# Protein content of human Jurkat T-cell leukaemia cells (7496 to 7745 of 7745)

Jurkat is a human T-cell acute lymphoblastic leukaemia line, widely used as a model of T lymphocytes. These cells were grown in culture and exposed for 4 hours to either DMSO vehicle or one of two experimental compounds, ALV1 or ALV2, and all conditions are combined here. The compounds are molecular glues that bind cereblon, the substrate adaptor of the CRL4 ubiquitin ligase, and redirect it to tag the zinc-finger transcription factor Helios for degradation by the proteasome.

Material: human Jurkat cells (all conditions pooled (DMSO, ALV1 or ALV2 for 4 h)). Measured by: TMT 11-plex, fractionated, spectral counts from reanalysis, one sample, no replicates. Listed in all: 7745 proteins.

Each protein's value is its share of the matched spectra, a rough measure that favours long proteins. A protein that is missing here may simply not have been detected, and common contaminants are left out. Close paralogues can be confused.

| rank | gene name | protein | amount (ppm) |
| --- | --- | --- | --- |
| 7496 | COX14 | Cytochrome c oxidase assembly protein COX14 | 11 |
| 7497 | SLC35C1 | GDP-fucose transporter 1 | 11 |
| 7498 | SLC7A6 | Y+L amino acid transporter 2 | 11 |
| 7499 | PRXL2B | Prostamide/prostaglandin F synthase | 11 |
| 7500 | SVIP | Small VCP/p97-interacting protein | 11 |
| 7501 | ENDOV | Endonuclease V | 11 |
| 7502 | SLC35F2 | Solute carrier family 35 member F2 | 11 |
| 7503 | IL10RB | Interleukin-10 receptor subunit beta | 11 |
| 7504 | NDUFA11 | NADH dehydrogenase [ubiquinone] 1 alpha subcomplex subunit 11 | 11 |
| 7505 | VRK2 | Serine/threonine-protein kinase VRK2 | 11 |
| 7506 | TSPAN33 | Tetraspanin-33 | 11 |
| 7507 | C6orf120 | UPF0669 protein C6orf120 | 11 |
| 7508 | TMUB2 | Transmembrane and ubiquitin-like domain-containing protein 2 | 11 |
| 7509 | MFSD5 | Molybdate-anion transporter | 11 |
| 7510 | TMEM177 | Transmembrane protein 177 | 11 |
| 7511 | SAMTOR | S-adenosylmethionine sensor upstream of mTORC1 | 11 |
| 7512 | NDUFA5 | NADH dehydrogenase [ubiquinone] 1 alpha subcomplex subunit 5 | 11 |
| 7513 | PMAIP1 | Phorbol-12-myristate-13-acetate-induced protein 1 | 11 |
| 7514 | AMACR | Alpha-methylacyl-CoA racemase | 11 |
| 7515 | FAM222B | Protein FAM222B | 11 |
| 7516 | LRFN1 | Leucine-rich repeat and fibronectin type III domain-containing protein 1 | 11 |
| 7517 | CKB | Creatine kinase B-type | 11 |
| 7518 | SRGN | Serglycin | 11 |
| 7519 | GLI4 | Zinc finger protein GLI4 | 11 |
| 7520 | ZBTB48 | Zinc finger and BTB domain-containing protein 48 | 11 |
| 7521 | SPARC | SPARC | 11 |
| 7522 | CST3 | Cystatin-C | 11 |
| 7523 | APBA3 | Amyloid-beta A4 precursor protein-binding family A member 3 | 11 |
| 7524 | TSPAN15 | Tetraspanin-15 | 11 |
| 7525 | NUDT14 | Uridine diphosphate glucose pyrophosphatase NUDT14 | 11 |
| 7526 | PIGN | GPI ethanolamine phosphate transferase 1 | 11 |
| 7527 | ZNF202 | Zinc finger protein 202 | 11 |
| 7528 | DEDD | Death effector domain-containing protein | 11 |
| 7529 | ENTPD6 | Ectonucleoside triphosphate diphosphohydrolase 6 | 11 |
| 7530 | DNAJC6 | Auxilin | 11 |
| 7531 | MARCHF6 | E3 ubiquitin-protein ligase MARCHF6 | 11 |
| 7532 | SULT1B1 | Sulfotransferase 1B1 | 11 |
| 7533 | SMAD6 | Mothers against decapentaplegic homolog 6 | 11 |
| 7534 | GSTA4 | Glutathione S-transferase A4 | 11 |
| 7535 | MCF2L | Guanine nucleotide exchange factor DBS | 11 |
| 7536 | PER2 | Period circadian protein homolog 2 | 11 |
| 7537 | NCAN | Neurocan core protein | 11 |
| 7538 | PEX12 | Peroxisome assembly protein 12 | 11 |
| 7539 | FAM72C | Protein FAM72C | 11 |
| 7540 | UMAD1 | UBAP1-MVB12-associated (UMA)-domain containing protein 1 | 11 |
| 7541 | COL6A6 | Collagen alpha-6(VI) chain | 11 |
| 7542 | PIAS3 | E3 SUMO-protein ligase PIAS3 | 11 |
| 7543 | ESRRA | Steroid hormone receptor ERR1 | 11 |
| 7544 | TIMP2 | Metalloproteinase inhibitor 2 | 11 |
| 7545 | SALL2 | Sal-like protein 2 | 11 |
| 7546 | TNFRSF1A | Tumor necrosis factor receptor superfamily member 1A | 11 |
| 7547 | LSM11 | U7 snRNA-associated Sm-like protein LSm11 | 11 |
| 7548 | CRADD | Death domain-containing protein CRADD | 11 |
| 7549 | CXCR4 | C-X-C chemokine receptor type 4 | 11 |
| 7550 | PRDM15 | PR domain zinc finger protein 15 | 11 |
| 7551 | RWDD2B | RWD domain-containing protein 2B | 11 |
| 7552 | ARL4C | ADP-ribosylation factor-like protein 4C | 11 |
| 7553 | NR1H2 | Oxysterols receptor LXR-beta | 11 |
| 7554 | RCAN1 | Calcipressin-1 | 11 |
| 7555 | CRIP2 | Cysteine-rich protein 2 | 11 |
| 7556 | NDST2 | Bifunctional heparan sulfate N-deacetylase/N-sulfotransferase 2 | 11 |
| 7557 | CHN2 | Beta-chimaerin | 11 |
| 7558 | SGSH | N-sulphoglucosamine sulphohydrolase | 11 |
| 7559 | WHR1 | Winged helix repair factor 1 | 11 |
| 7560 | RGS19 | Regulator of G-protein signaling 19 | 11 |
| 7561 | IFNAR2 | Interferon alpha/beta receptor 2 | 11 |
| 7562 | RAD52 | DNA repair protein RAD52 homolog | 11 |
| 7563 | ADCY8 | Adenylate cyclase type 8 | 11 |
| 7564 | LSP1 | Lymphocyte-specific protein 1 | 11 |
| 7565 | SLC6A6 | Sodium- and chloride-dependent taurine transporter | 11 |
| 7566 | PEX2 | Peroxisome biogenesis factor 2 | 11 |
| 7567 | LMO1 | Rhombotin-1 | 11 |
| 7568 | ZBTB25 | Zinc finger and BTB domain-containing protein 25 | 11 |
| 7569 | NEB | Nebulin | 11 |
| 7570 | ALOX5AP | Arachidonate 5-lipoxygenase-activating protein | 11 |
| 7571 | TFE3 | Transcription factor E3 | 11 |
| 7572 | TESMIN | Tesmin | 11 |
| 7573 | C19orf53 | Leydig cell tumor 10 kDa protein homolog | 11 |
| 7574 | ARL15 | ADP-ribosylation factor-like protein 15 | 11 |
| 7575 | ADCY3 | Adenylate cyclase type 3 | 11 |
| 7576 | AREL1 | Apoptosis-resistant E3 ubiquitin protein ligase 1 | 11 |
| 7577 | ZNF195 | Zinc finger protein 195 | 11 |
| 7578 | SRSF8 | Serine/arginine-rich splicing factor 8 | 11 |
| 7579 | PELI1 | E3 ubiquitin-protein ligase pellino homolog 1 | 11 |
| 7580 | ZNF431 | Zinc finger protein 431 | 11 |
| 7581 | NR1D2 | Nuclear receptor subfamily 1 group D member 2 | 11 |
| 7582 | TUB | Tubby protein homolog | 11 |
| 7583 | GBP3 | Guanylate-binding protein 3 | 11 |
| 7584 | WDFY3 | WD repeat and FYVE domain-containing protein 3 | 11 |
| 7585 | RRM2B | Ribonucleoside-diphosphate reductase subunit M2 B | 11 |
| 7586 | EP400P1 | Putative EP400-like protein | 11 |
| 7587 | TCF4 | Transcription factor 4 | 11 |
| 7588 | RFX2 | DNA-binding protein RFX2 | 11 |
| 7589 | SATB2 | DNA-binding protein SATB2 | 11 |
| 7590 | TUBB1 | Tubulin beta-1 chain | 11 |
| 7591 | TLE2 | Transducin-like enhancer protein 2 | 11 |
| 7592 | BTN3A2 | Butyrophilin subfamily 3 member A2 | 11 |
| 7593 | CYTH3 | Cytohesin-3 | 11 |
| 7594 | CYTH2 | Cytohesin-2 | 11 |
| 7595 | SMAD1 | Mothers against decapentaplegic homolog 1 | 11 |
| 7596 | KIF5C | Kinesin heavy chain isoform 5C | 11 |
| 7597 | EHD3 | EH domain-containing protein 3 | 11 |
| 7598 | TLE4 | Transducin-like enhancer protein 4 | 11 |
| 7599 | RBMXL1 | RNA binding motif protein, X-linked-like-1 | 11 |
| 7600 | DDX3Y | ATP-dependent RNA helicase DDX3Y | 11 |
| 7601 | LYRM1 | LYR motif-containing protein 1 | 11 |
| 7602 | PLA2G6 | 85/88 kDa calcium-independent phospholipase A2 | 11 |
| 7603 | ZDHHC2 | Palmitoyltransferase ZDHHC2 | 11 |
| 7604 | ZNF688 | Zinc finger protein 688 | 11 |
| 7605 | ZNF107 | Zinc finger protein 107 | 11 |
| 7606 | NLK | Serine/threonine-protein kinase NLK | 11 |
| 7607 | RBAK | RB-associated KRAB zinc finger protein | 11 |
| 7608 | MCM9 | DNA helicase MCM9 | 11 |
| 7609 | PNPLA8 | Calcium-independent phospholipase A2-gamma | 11 |
| 7610 | KIAA1586 | E3 SUMO-protein ligase KIAA1586 | 11 |
| 7611 | RNPEPL1 | Aminopeptidase RNPEPL1 | 11 |
| 7612 | COA1 | Cytochrome c oxidase assembly factor 1 homolog | 11 |
| 7613 | TMC1 | Transmembrane channel-like protein 1 | 11 |
| 7614 | ZNRF1 | E3 ubiquitin-protein ligase ZNRF1 | 11 |
| 7615 | CCDC146 | Coiled-coil domain-containing protein 146 | 11 |
| 7616 | MICALL2 | MICAL-like protein 2 | 11 |
| 7617 | MAP7D3 | MAP7 domain-containing protein 3 | 11 |
| 7618 | PTOV1 | Prostate tumor-overexpressed gene 1 protein | 11 |
| 7619 | RASSF3 | Ras association domain-containing protein 3 | 11 |
| 7620 | PACS2 | Phosphofurin acidic cluster sorting protein 2 | 11 |
| 7621 | TMTC3 | Protein O-mannosyl-transferase TMTC3 | 11 |
| 7622 | TSHZ3 | Teashirt homolog 3 | 11 |
| 7623 | HABP4 | Intracellular hyaluronan-binding protein 4 | 11 |
| 7624 | TOR2A | Torsin-2A | 11 |
| 7625 | GFOD2 | Glucose-fructose oxidoreductase domain-containing protein 2 | 11 |
| 7626 | MAD2L1BP | MAD2L1-binding protein | 11 |
| 7627 | ZNF543 | Zinc finger protein 543 | 11 |
| 7628 | ACVR1 | Activin receptor type-1 | 11 |
| 7629 | EMP3 | Epithelial membrane protein 3 | 11 |
| 7630 | DGCR2 | Integral membrane protein DGCR2/IDD | 11 |
| 7631 | FAM3A | Protein FAM3A | 11 |
| 7632 | ATP8B2 | Phospholipid-transporting ATPase ID | 11 |
| 7633 | ALG12 | Dol-P-Man:Man(7)GlcNAc(2)-PP-Dol alpha-1,6-mannosyltransferase | 11 |
| 7634 | ZSWIM1 | Zinc finger SWIM domain-containing protein 1 | 11 |
| 7635 | GPA33 | Cell surface A33 antigen | 11 |
| 7636 | PITX2 | Pituitary homeobox 2 | 11 |
| 7637 | P2RX4 | P2X purinoceptor 4 | 11 |
| 7638 | PPP1R16B | Protein phosphatase 1 regulatory inhibitor subunit 16B | 11 |
| 7639 | TRIB3 | Tribbles homolog 3 | 11 |
| 7640 | KREMEN1 | Kremen protein 1 | 11 |
| 7641 | IFT74 | Intraflagellar transport protein 74 homolog | 11 |
| 7642 | RNF170 | E3 ubiquitin-protein ligase RNF170 | 11 |
| 7643 | PGBD1 | PiggyBac transposable element-derived protein 1 | 11 |
| 7644 | LCOR | Ligand-dependent corepressor | 11 |
| 7645 | OTUB1 | Ubiquitin thioesterase OTUB1 | 11 |
| 7646 | NUS1 | Dehydrodolichyl diphosphate synthase complex subunit NUS1 | 11 |
| 7647 | TRIM44 | Tripartite motif-containing protein 44 | 11 |
| 7648 | PLEKHB2 | Pleckstrin homology domain-containing family B member 2 | 11 |
| 7649 | CTHRC1 | Collagen triple helix repeat-containing protein 1 | 11 |
| 7650 | ENTR1 | Endosome-associated-trafficking regulator 1 | 11 |
| 7651 | LENG9 | Leukocyte receptor cluster member 9 | 11 |
| 7652 | RILPL2 | RILP-like protein 2 | 11 |
| 7653 | FBXW5 | F-box/WD repeat-containing protein 5 | 11 |
| 7654 | NKD2 | Protein naked cuticle homolog 2 | 11 |
| 7655 | NAA80 | N-alpha-acetyltransferase 80 | 11 |
| 7656 | ACOT11 | Acyl-coenzyme A thioesterase 11 | 11 |
| 7657 | GLMP | Glycosylated lysosomal membrane protein | 11 |
| 7658 | DYNLT2B | Dynein light chain Tctex-type protein 2B | 11 |
| 7659 | MCRIP2 | MAPK regulated corepressor interacting protein 2 | 11 |
| 7660 | TMEM106C | Transmembrane protein 106C | 11 |
| 7661 | GUCY1B1 | Guanylate cyclase soluble subunit beta-1 | 11 |
| 7662 | SGPP1 | Sphingosine-1-phosphate phosphatase 1 | 11 |
| 7663 | KLHL28 | Kelch-like protein 28 | 11 |
| 7664 | C14orf119 | Uncharacterized protein C14orf119 | 11 |
| 7665 | FANCL | E3 ubiquitin-protein ligase FANCL | 11 |
| 7666 | THAP1 | THAP domain-containing protein 1 | 11 |
| 7667 | TMLHE | Trimethyllysine dioxygenase, mitochondrial | 11 |
| 7668 | ZFP64 | Zinc finger protein 64 | 11 |
| 7669 | SIRT3 | NAD-dependent protein deacetylase sirtuin-3, mitochondrial | 11 |
| 7670 | CREBZF | CREB/ATF bZIP transcription factor | 11 |
| 7671 | ZNF71 | Endothelial zinc finger protein induced by tumor necrosis factor alpha | 11 |
| 7672 | IFT46 | Intraflagellar transport protein 46 homolog | 11 |
| 7673 | TRIM36 | E3 ubiquitin-protein ligase TRIM36 | 11 |
| 7674 | ATP13A2 | Polyamine-transporting ATPase 13A2 | 11 |
| 7675 | CELSR2 | Cadherin EGF LAG seven-pass G-type receptor 2 | 11 |
| 7676 | SYTL2 | Synaptotagmin-like protein 2 | 11 |
| 7677 | BRF2 | Transcription factor IIIB 50 kDa subunit | 11 |
| 7678 | ZMAT3 | Zinc finger matrin-type protein 3 | 11 |
| 7679 | AKTIP | AKT-interacting protein | 11 |
| 7680 | SLC25A32 | Solute carrier family 25 member 32 | 11 |
| 7681 | SLC25A51 | Mitochondrial nicotinamide adenine dinucleotide transporter SLC25A51 | 11 |
| 7682 | XYLT2 | Xylosyltransferase 2 | 11 |
| 7683 | TMEM168 | Transmembrane protein 168 | 11 |
| 7684 | STRADB | STE20-related kinase adapter protein beta | 11 |
| 7685 | PLA2G12A | Group XIIA secretory phospholipase A2 | 11 |
| 7686 | TXLNGY | Putative gamma-taxilin 2 | 11 |
| 7687 | TMEM59 | Transmembrane protein 59 | 11 |
| 7688 | TRAPPC14 | Trafficking protein particle complex subunit 14 | 11 |
| 7689 | LTO1 | Protein LTO1 homolog | 11 |
| 7690 | RNF139 | E3 ubiquitin-protein ligase RNF139 | 11 |
| 7691 | ABHD5 | 1-acylglycerol-3-phosphate O-acyltransferase ABHD5 | 11 |
| 7692 | DEF8 | Differentially expressed in FDCP 8 homolog | 11 |
| 7693 | C16orf54 | Transmembrane protein C16orf54 | 11 |
| 7694 | CCDC171 | Coiled-coil domain-containing protein 171 | 11 |
| 7695 | OGFOD3 | 2-oxoglutarate and iron-dependent oxygenase domain-containing protein 3 | 11 |
| 7696 | DCLRE1A | DNA cross-link repair 1A protein | 11 |
| 7697 | ZFP1 | Zinc finger protein 1 homolog | 11 |
| 7698 | SLC30A6 | Zinc transporter 6 | 11 |
| 7699 | CDPF1 | Cysteine-rich DPF motif domain-containing protein 1 | 11 |
| 7700 | ZNF776 | Zinc finger protein 776 | 11 |
| 7701 | ANKS6 | Ankyrin repeat and SAM domain-containing protein 6 | 11 |
| 7702 | ZNF658 | Zinc finger protein 658 | 11 |
| 7703 | DOP1A | Protein DOP1A | 11 |
| 7704 | ALG10 | Dol-P-Glc:Glc(2)Man(9)GlcNAc(2)-PP-Dol alpha-1,2-glucosyltransferase | 11 |
| 7705 | KMT5B | Histone-lysine N-methyltransferase KMT5B | 11 |
| 7706 | MICB | MHC class I polypeptide-related sequence B | 11 |
| 7707 | MEA1 | Male-enhanced antigen 1 | 11 |
| 7708 | ECM1 | Extracellular matrix protein 1 | 11 |
| 7709 | ZNF74 | Zinc finger protein 74 | 11 |
| 7710 | ZNF174 | Zinc finger protein 174 | 11 |
| 7711 | HERPUD1 | Homocysteine-responsive endoplasmic reticulum-resident ubiquitin-like domain member 1 protein | 11 |
| 7712 | FASTK | Fas-activated serine/threonine kinase | 11 |
| 7713 | TOB2 | Protein Tob2 | 11 |
| 7714 | TMEM94 | Transmembrane protein 94 | 11 |
| 7715 | ABHD18 | Protein ABHD18 | 11 |
| 7716 | ARID5A | AT-rich interactive domain-containing protein 5A | 11 |
| 7717 | LIAT1 | Protein LIAT1 | 11 |
| 7718 | PPP1R3F | Protein phosphatase 1 regulatory subunit 3F | 11 |
| 7719 | ILDR2 | Immunoglobulin-like domain-containing receptor 2 | 11 |
| 7720 | COX18 | Cytochrome c oxidase assembly protein COX18, mitochondrial | 11 |
| 7721 | SLC16A10 | Monocarboxylate transporter 10 | 11 |
| 7722 | SSH3 | Protein phosphatase Slingshot homolog 3 | 11 |
| 7723 | RAB3IL1 | Guanine nucleotide exchange factor for Rab-3A | 11 |
| 7724 | PIGX | GPI alpha-1,4-mannosyltransferase I, stabilizing subunit | 11 |
| 7725 | ZNF417 | Zinc finger protein 417 | 11 |
| 7726 | SLC30A5 | Proton-coupled zinc antiporter SLC30A5 | 11 |
| 7727 | JOSD2 | Josephin-2 | 11 |
| 7728 | TDRD9 | ATP-dependent RNA helicase TDRD9 | 11 |
| 7729 | CAMKV | CaM kinase-like vesicle-associated protein | 11 |
| 7730 | ZNF784 | Zinc finger protein 784 | 11 |
| 7731 | ATG16L2 | Protein Atg16l2 | 11 |
| 7732 | ANKRD31 | Ankyrin repeat domain-containing protein 31 | 11 |
| 7733 | ZNF627 | Zinc finger protein 627 | 11 |
| 7734 | GCSAM | Germinal center-associated signaling and motility protein | 11 |
| 7735 | FAM200C | Protein FAM200C | 11 |
| 7736 | MB21D2 | Nucleotidyltransferase MB21D2 | 11 |
| 7737 | FAM219A | Protein FAM219A | 11 |
| 7738 | TMEM126B | Complex I assembly factor TMEM126B, mitochondrial | 11 |
| 7739 | CDR2L | Cerebellar degeneration-related protein 2-like | 11 |
| 7740 | SERINC5 | Serine incorporator 5 | 11 |
| 7741 | MTERF4 | Transcription termination factor 4, mitochondrial | 11 |
| 7742 | ZNF438 | Zinc finger protein 438 | 11 |
| 7743 | ZNF551 | Zinc finger protein 551 | 11 |
| 7744 | NIPA1 | Magnesium transporter NIPA1 | 11 |
| 7745 | CMTM6 | CKLF-like MARVEL transmembrane domain-containing protein 6 | 11 |